FTN_1547 Ancillary SecYEG translocon subunit in Francisella tularensis

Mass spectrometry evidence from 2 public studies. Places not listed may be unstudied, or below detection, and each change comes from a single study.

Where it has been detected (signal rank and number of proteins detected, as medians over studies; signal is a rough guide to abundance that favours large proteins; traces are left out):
* cultured cells — rank 430 of 1300 (1 study)

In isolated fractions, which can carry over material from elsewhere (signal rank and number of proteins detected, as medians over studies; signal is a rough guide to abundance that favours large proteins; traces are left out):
* cultured cells, membranes — rank 210 of 1100 (1 study)

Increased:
* membrane-enriched fraction of Francisella tularensis subsp. novicida U112 cultures | lpxD1 null mutant vs wild type, both at 18 °C | 1.6-fold (n=3)
* membrane-enriched fraction of Francisella tularensis subsp. novicida U112 cultures | lpxD1 null mutant vs wild type, both at 21 °C | 1.5-fold (n=3)

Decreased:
* Francisella novicida U112 (CIP56.12) bacterial cultures grown in MMH medium to late logarithmic phase | ldcF deletion vs wild type | 1.5-fold (n=5)